**Sulfotransferase 1A1 (Sult1a1), Rattus norvegicus**

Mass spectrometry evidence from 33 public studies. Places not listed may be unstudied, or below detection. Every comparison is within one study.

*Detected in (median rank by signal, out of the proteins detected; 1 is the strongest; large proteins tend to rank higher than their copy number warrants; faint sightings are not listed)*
- primary hepatocytes; #55 of 2200 (1 study)
- liver; #100 of 3300 (13 studies, middle half 78 to 180)
- lung; #1100 of 5100 (3 studies, 690 to 1100)
- testis; #1200 of 3000 (4 studies, 950 to 1600)
- kidney; #1600 of 5100 (5 studies, 1400 to 2000)
- urine; #1000 of 1900 (1 study)
- kidney tubules; #1800 of 5900 (1 study)
- bone marrow mesenchymal stromal cells; #2100 of 7300 (1 study)
- cochlea; #1400 of 2000 (1 study)
- heart; #2200 of 4500 (4 studies, 1600 to 3300)
- ovary; #1600 of 2400 (1 study)
- spleen; #1800 of 2600 (1 study)
- skeletal muscle; #2200 of 3400 (1 study)
- right atrium; #2900 of 5700 (1 study)
- right ventricle; #2900 of 5300 (1 study)
- left atrium; #3100 of 5600 (1 study)
- left ventricle; #3100 of 5400 (1 study)
- spinal cord; #3600 of 6700 (2 studies, 3600 to 3700)
- neurointermediate lobe of pituitary; #4000 of 7300 (2 studies, 3800 to 4300)
- glomerulus; #4300 of 6200 (1 study)
- hippocampus; #6100 of 8900 (2 studies, 5300 to 6900)

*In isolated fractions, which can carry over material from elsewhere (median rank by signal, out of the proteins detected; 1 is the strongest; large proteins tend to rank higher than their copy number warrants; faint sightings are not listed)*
- liver, microsomes; #660 of 5400 (1 study)

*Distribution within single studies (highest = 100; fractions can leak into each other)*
- liver 100, lung 7, testis 4, kidney 2, down to brain 1
- lung 100, testis 64, kidney 48, skeletal muscle 32

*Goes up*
- 2 µM tebufenpyrad (24 h) vs DMSO solvent control, in culture medium (secretome) of primary rat hepatocytes: 1.5-fold (n=3)

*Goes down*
- doxorubicin vs saline, in hearts of young Sprague-Dawley rats, males and females pooled: 4-fold (n=6)
- pork protein diet vs casein diet, in liver of male Sprague-Dawley rats: 2.4-fold (n=10)

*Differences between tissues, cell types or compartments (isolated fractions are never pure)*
- brain vs liver, in Rattus norvegicus: quantified only in liver (n=3)
- kidney vs lung, in Rattus norvegicus: 2.7-fold lower (n=8, technical repeats)
- kidney vs liver, in Rattus norvegicus: 31-fold lower (n=3)
- tubules vs glomeruli, after ex vivo perifusion, in Rattus norvegicus: 8.8-fold higher (n=3)
- liver vs brain, in Rattus norvegicus: 480-fold higher (n=8, technical repeats)
- lung vs kidney, in Rattus norvegicus: 1.9-fold higher (n=4)
- testis vs liver, both fresh frozen, in Rattus norvegicus: 10-fold lower (n=4)
- testis vs liver, in Rattus norvegicus: 20-fold lower (n=3)